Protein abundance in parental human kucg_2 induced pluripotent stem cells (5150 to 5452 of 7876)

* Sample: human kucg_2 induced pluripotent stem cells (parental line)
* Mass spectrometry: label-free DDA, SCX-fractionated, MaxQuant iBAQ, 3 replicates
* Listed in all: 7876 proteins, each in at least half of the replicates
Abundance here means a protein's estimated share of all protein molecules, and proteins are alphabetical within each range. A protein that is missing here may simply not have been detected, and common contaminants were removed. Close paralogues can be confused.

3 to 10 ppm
* ABITRAM Protein Abitram
* AFG2B ATPase family gene 2 protein homolog B
* AGMAT Guanidino acid hydrolase, mitochondrial
* AGRN Agrin
* AKT2 RAC-beta serine/threonine-protein kinase
* AKTIP AKT-interacting protein
* ALG3 Dol-P-Man:Man(5)GlcNAc(2)-PP-Dol alpha-1,3-mannosyltransferase
* ALKBH4 Alpha-ketoglutarate-dependent dioxygenase alkB homolog 4
* ANGEL2 Protein angel homolog 2
* ANKRD16 Ankyrin repeat domain-containing protein 16
* AP3M2 AP-3 complex subunit mu-2
* APTX Aprataxin
* ARFGEF2 Brefeldin A-inhibited guanine nucleotide-exchange protein 2
* ARHGEF39 Rho guanine nucleotide exchange factor 39
* ARL14EP ARL14 effector protein
* ARL6IP6 ADP-ribosylation factor-like protein 6-interacting protein 6
* ARMC9 LisH domain-containing protein ARMC9
* ARRB1 Beta-arrestin-1
* ARSA Arylsulfatase A
* ART5 Ecto-ADP-ribosyltransferase 5
* ATF2 Cyclic AMP-dependent transcription factor ATF-2
* ATXN7L3 Ataxin-7-like protein 3
* BAG3 BAG family molecular chaperone regulator 3
* BAIAP2 BAR/IMD domain-containing adapter protein 2
* BORCS7 BLOC-1-related complex subunit 7
* BRD8 Bromodomain-containing protein 8
* BRMS1 Breast cancer metastasis-suppressor 1
* BTBD2 BTB/POZ domain-containing protein 2
* C18orf21 UPF0711 protein C18orf21
* C2orf68 UPF0561 protein C2orf68
* C3orf38 Uncharacterized protein C3orf38
* CAPN5 Calpain-5
* CASP2 Caspase-2
* CDC42EP3 Cdc42 effector protein 3
* CDH3 Cadherin-3
* CDK17 Cyclin-dependent kinase 17
* CENPQ Centromere protein Q
* CENPX Centromere protein X
* CHM Rab proteins geranylgeranyltransferase component A 1
* CHML Rab proteins geranylgeranyltransferase component A 2
* CIT Citron Rho-interacting kinase
* CLCC1 Chloride channel CLIC-like protein 1
* CLIP2 CAP-Gly domain-containing linker protein 2
* CMTR2 Cap-specific mRNA (nucleoside-2'-O-)-methyltransferase 2
* CNMD Leukocyte cell-derived chemotaxin 1
* COLEC12 Collectin-12
* CRADD Death domain-containing protein CRADD
* CYBC1 Cytochrome b-245 chaperone 1
* DAP Death-associated protein 1
* DCP2 m7GpppN-mRNA hydrolase
* DGLUCY D-glutamate cyclase, mitochondrial
* DHX32 Putative pre-mRNA-splicing factor ATP-dependent RNA helicase DHX32
* DNA2 DNA replication ATP-dependent helicase/nuclease DNA2
* DOCK1 Dedicator of cytokinesis protein 1
* DSN1 Kinetochore-associated protein DSN1 homolog
* DTNB Dystrobrevin beta
* DUS3L tRNA-dihydrouridine(47) synthase [NAD(P)(+)]-like
* DXO Decapping and exoribonuclease protein
* EDRF1 Erythroid differentiation-related factor 1
* EP400 E1A-binding protein p400
* EPB41L3 Band 4.1-like protein 3
* FAM124A Protein FAM124A
* FAM234A Protein FAM234A
* FAM83D Protein FAM83D
* FAN1 Fanconi-associated nuclease 1
* FASTKD1 FAST kinase domain-containing protein 1, mitochondrial
* FBXO21 F-box only protein 21
* FBXO44 F-box only protein 44
* FBXO5 F-box only protein 5
* FBXW11 F-box/WD repeat-containing protein 11
* FHIP2A FHF complex subunit HOOK interacting protein 2A
* FOCAD Focadhesin
* FRAS1 Extracellular matrix organizing protein FRAS1
* FSAF1 40S small subunit processome assembly factor 1
* GATAD1 GATA zinc finger domain-containing protein 1
* GDF3 Growth/differentiation factor 3
* GIGYF1 GRB10-interacting GYF protein 1
* GJC1 Gap junction gamma-1 protein
* GLE1 mRNA export factor GLE1
* GPALPP1 GPALPP motifs-containing protein 1
* GPD1L Glycerol-3-phosphate dehydrogenase 1-like protein
* GTDC1 tRNA-queuosine alpha-mannosyltransferase
* GTF2H5 General transcription factor IIH subunit 5
* HAUS3 HAUS augmin-like complex subunit 3
* HEMK2 Methyltransferase HEMK2
* HMG20A High mobility group protein 20A
* HPS3 BLOC-2 complex member HPS3
* HTRA2 Serine protease HTRA2, mitochondrial
* HVCN1 Voltage-gated hydrogen channel 1
* IFT80/TRIM59 Intraflagellar transport protein 80 homolog
* IGF1R Insulin-like growth factor 1 receptor
* IKBKB Inhibitor of nuclear factor kappa-B kinase subunit beta
* INO80E INO80 complex subunit E
* INPP4A Inositol polyphosphate-4-phosphatase type I A
* INPPL1 Phosphatidylinositol 3,4,5-trisphosphate 5-phosphatase 2
* INTS10 Integrator complex subunit 10
* INTS15 Integrator complex subunit 15
* INTS5 Integrator complex subunit 5
* IRS2 Insulin receptor substrate 2
* ITGA4 Integrin alpha-4
* JPH1 Junctophilin-1
* KBTBD8 Kelch repeat and BTB domain-containing protein 8
* KCTD10 BTB/POZ domain-containing adapter for CUL3-mediated RhoA degradation protein 3
* KDM2B Lysine-specific demethylase 2B
* KDM5C Lysine-specific demethylase 5C
* KHDRBS2 KH domain-containing, RNA-binding, signal transduction-associated protein 2
* KIFAP3 Kinesin-associated protein 3
* KIRREL1 Kin of IRRE-like protein 1
* KLF16 Krueppel-like factor 16
* KLHL13 Kelch-like protein 13
* KTI12 Protein KTI12 homolog
* LARGE2 Xylosyl- and glucuronyltransferase LARGE2
* LHPP Phospholysine phosphohistidine inorganic pyrophosphate phosphatase
* LIMD1 LIM domain-containing protein 1
* LOC728743 C2H2-type domain-containing protein
* MAPK7 Mitogen-activated protein kinase 7
* MAU2 MAU2 chromatid cohesion factor homolog
* MCEE Methylmalonyl-CoA epimerase, mitochondrial
* MCM3AP Germinal-center associated nuclear protein
* MED14 Mediator of RNA polymerase II transcription subunit 14
* MED25 Mediator of RNA polymerase II transcription subunit 25
* MGA MAX gene-associated protein
* MGAT1 Alpha-1,3-mannosyl-glycoprotein 2-beta-N-acetylglucosaminyltransferase
* MLST8 Target of rapamycin complex subunit LST8
* MNAT1 CDK-activating kinase assembly factor MAT1
* MON2 Protein MON2 homolog
* MPRIP Myosin phosphatase Rho-interacting protein
* MTERF4 Transcription termination factor 4, mitochondrial
* MTFR1 Mitochondrial fission regulator 1
* MTO1 5-taurinomethyluridine-[tRNA] synthase subunit MTO1, mitochondrial
* MTRF1L Peptide chain release factor 1-like, mitochondrial
* NCS1 Neuronal calcium sensor 1
* NEDD1 Protein NEDD1
* NF1 Neurofibromin
* NFATC3 Nuclear factor of activated T-cells, cytoplasmic 3
* NKIRAS2 NF-kappa-B inhibitor-interacting Ras-like protein 2
* NOS1AP Carboxyl-terminal PDZ ligand of neuronal nitric oxide synthase protein
* NPAT Protein NPAT
* NR2C2AP Nuclear receptor 2C2-associated protein
* NR6A1 Nuclear receptor subfamily 6 group A member 1
* NT5DC3 5'-nucleotidase domain-containing protein 3
* NUDT12 NAD-capped RNA hydrolase NUDT12
* ORC6 Origin recognition complex subunit 6
* OSTM1 Osteopetrosis-associated transmembrane protein 1
* PACSIN1 Protein kinase C and casein kinase substrate in neurons protein 1
* PALM3 Paralemmin-3
* PANX1 Pannexin-1
* PARP2 Poly [ADP-ribose] polymerase 2
* PAXIP1 PAX-interacting protein 1
* PBX2 Pre-B-cell leukemia transcription factor 2
* PCNT Pericentrin
* PCSK9 Proprotein convertase subtilisin/kexin type 9
* PDRG1 p53 and DNA damage-regulated protein 1
* PEX12 Peroxisome assembly protein 12
* PEX5 Peroxisomal targeting signal 1 receptor
* PHF2 Lysine-specific demethylase PHF2
* PHKG2 Phosphorylase b kinase gamma catalytic chain, liver/testis isoform
* PLCD1 1-phosphatidylinositol 4,5-bisphosphate phosphodiesterase delta-1
* PLEKHG3 Pleckstrin homology domain-containing family G member 3
* PLXDC2 Plexin domain-containing protein 2
* PNKD Probable thioesterase PNKD
* PNMA2 Paraneoplastic antigen Ma2
* PNPO Pyridoxine-5'-phosphate oxidase
* POC1A POC1 centriolar protein homolog A
* POLE DNA polymerase epsilon catalytic subunit A
* POLG2 DNA polymerase subunit gamma-2
* PRDM14 PR domain zinc finger protein 14
* PRKAB2 5'-AMP-activated protein kinase subunit beta-2
* PROSER2 Proline and serine-rich protein 2
* PRR14L Protein PRR14L
* PTDSS2 Phosphatidylserine synthase 2
* PTPN14 Tyrosine-protein phosphatase non-receptor type 14
* PTPRF Receptor-type tyrosine-protein phosphatase F
* PYGM Glycogen phosphorylase, muscle form
* RAD54L2 Helicase ARIP4
* RALGAPB Ral GTPase-activating protein subunit beta
* RANGRF Ran guanine nucleotide release factor
* RBM15B Putative RNA-binding protein 15B
* RBM33 RNA-binding protein 33
* RCHY1 RING finger and CHY zinc finger domain-containing protein 1
* RDH10 Retinol dehydrogenase 10
* RFXANK DNA-binding protein RFXANK
* RIGI Antiviral innate immune response receptor RIG-I
* RMI1 RecQ-mediated genome instability protein 1
* RND2 Rho-related GTP-binding protein RhoN
* RPUSD3 Mitochondrial mRNA pseudouridine synthase RPUSD3
* SCAF1 Splicing factor, arginine/serine-rich 19
* SCFD2 Sec1 family domain-containing protein 2
* SCRN2 Secernin-2
* SDHAF2 Succinate dehydrogenase assembly factor 2, mitochondrial
* SEPHS2 Selenide, water dikinase 2
* SEPTIN8 Septin-8
* SESTD1 SEC14 domain and spectrin repeat-containing protein 1
* SETMAR Histone-lysine N-methyltransferase SETMAR
* SFT2D3 Vesicle transport protein SFT2C
* SHFL Shiftless antiviral inhibitor of ribosomal frameshifting protein
* SIX1 Homeobox protein SIX1
* SLC15A4 Solute carrier family 15 member 4
* SLC19A2 Thiamine transporter 1
* SLC25A15 Mitochondrial ornithine transporter 1
* SLC25A32 Solute carrier family 25 member 32
* SLC39A8 Metal cation symporter ZIP8
* SLC41A3 Solute carrier family 41 member 3
* SLC9A1 Sodium/hydrogen exchanger 1
* SLFN11 Schlafen family member 11
* SMG6 Telomerase-binding protein EST1A
* SMG7 Nonsense-mediated mRNA decay factor SMG7
* SPAG1 Sperm-associated antigen 1
* SPAST Spastin
* SPDL1 Protein Spindly
* SPNS1 Protein spinster homolog 1
* SPTY2D1 Protein SPT2 homolog
* SS18L1 Calcium-responsive transactivator
* STAP2 Signal-transducing adaptor protein 2
* STK10 Serine/threonine-protein kinase 10
* STK3 Serine/threonine-protein kinase 3
* STYX Serine/threonine/tyrosine-interacting protein
* TAF2 Transcription initiation factor TFIID subunit 2
* TAOK1 Serine/threonine-protein kinase TAO1
* TAPBP Tapasin
* TCP11L1 T-complex protein 11-like protein 1
* TEFM Transcription elongation factor, mitochondrial
* TFAP2D Transcription factor AP-2-delta
* TFDP1 Transcription factor Dp-1
* THNSL1 Threonine synthase-like 1
* TMEFF1 Tomoregulin-1
* TMEM192 Transmembrane protein 192
* TMEM237 Transmembrane protein 237
* TMEM63A Mechanosensitive cation channel TMEM63A
* TMF1 TATA element modulatory factor
* TMOD1 Tropomodulin-1
* TP53 Cellular tumor antigen p53
* TRAF4 TNF receptor-associated factor 4
* TRAPPC2L Trafficking protein particle complex subunit 2-like protein
* TRIM21 E3 ubiquitin-protein ligase TRIM21
* TRIP11 Thyroid receptor-interacting protein 11
* TRMT10A tRNA methyltransferase 10 homolog A
* TRMT2A tRNA (uracil-5-)-methyltransferase homolog A
* TRUB2 Pseudouridylate synthase TRUB2, mitochondrial
* TSPAN14 Tetraspanin-14
* TTC17 Tetratricopeptide repeat protein 17
* TTC5 Tetratricopeptide repeat protein 5
* TXNRD2 Thioredoxin reductase 2, mitochondrial
* UBE2F NEDD8-conjugating enzyme UBE2F
* UBE3D E3 ubiquitin-protein ligase E3D
* UCK1 Uridine-cytidine kinase 1
* UCKL1 Uridine-cytidine kinase-like 1
* UPP1 Uridine phosphorylase 1
* UPRT Uracil phosphoribosyltransferase homolog
* USP36 Ubiquitin carboxyl-terminal hydrolase 36
* VANGL2 Vang-like protein 2
* VCPIP1 Deubiquitinating protein VCPIP1
* VPS18 Vacuolar protein sorting-associated protein 18 homolog
* VPS37B Vacuolar protein sorting-associated protein 37B
* VPS50 Syndetin
* VPS53 Vacuolar protein sorting-associated protein 53 homolog
* WARS2 Tryptophan--tRNA ligase, mitochondrial
* WDR53 WD repeat-containing protein 53
* WDR55 WD repeat-containing protein 55
* WDTC1 WD and tetratricopeptide repeats protein 1
* WEE1 Wee1-like protein kinase
* WIPF2 WAS/WASL-interacting protein family member 2
* WNK3 Serine/threonine-protein kinase WNK3
* ZC3H8 Zinc finger CCCH domain-containing protein 8
* ZCCHC17 Zinc finger CCHC domain-containing protein 17
* ZFX/ZFY Zinc finger X-chromosomal protein
* ZFYVE21 Zinc finger FYVE domain-containing protein 21
* ZHX1 Zinc fingers and homeoboxes protein 1
* ZHX2 Zinc fingers and homeoboxes protein 2
* ZNF217 Zinc finger protein 217
* ZNF335 Zinc finger protein 335
* ZNF579 Zinc finger protein 579
* ZNF609 Zinc finger protein 609
* ZNF623 Zinc finger protein 623
* ZNF625 Zinc finger protein 625
* ZNF649 Zinc finger protein 649
* ZNF668 Zinc finger protein 668
* ZNHIT2 Zinc finger HIT domain-containing protein 2

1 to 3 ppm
* ASAP1 Arf-GAP with SH3 domain, ANK repeat and PH domain-containing protein 1
* ATG14 Beclin 1-associated autophagy-related key regulator
* B3GLCT Beta-1,3-glucosyltransferase
* BBIP1 BBSome-interacting protein 1
* BLOC1S3 Biogenesis of lysosome-related organelles complex 1 subunit 3
* C14orf119 Uncharacterized protein C14orf119
* CEP41 Centrosomal protein of 41 kDa
* FAM117B Protein FAM117B
* FBP1 Fructose-1,6-bisphosphatase 1
* FOXO3 Forkhead box protein O3
* GNB1L Guanine nucleotide-binding protein subunit beta-like protein 1
* MTIF3 Translation initiation factor IF-3, mitochondrial
* PDP2 [Pyruvate dehydrogenase [acetyl-transferring]]-phosphatase 2, mitochondrial
* PHYH Phytanoyl-CoA dioxygenase, peroxisomal
* PLCH1 1-phosphatidylinositol 4,5-bisphosphate phosphodiesterase eta-1
* POLG DNA polymerase subunit gamma-1
* POMK Protein O-mannose kinase
* SERINC5 Serine incorporator 5
* SETD2 Histone-lysine N-methyltransferase SETD2
* TMEM38B Trimeric intracellular cation channel type B
* TOMM40L Mitochondrial import receptor subunit TOM40B
* UHRF2 E3 ubiquitin-protein ligase UHRF2
* WWTR1 WW domain-containing transcription regulator protein 1
* ZNF398 Zinc finger protein 398
* ZNF511 Zinc finger protein 511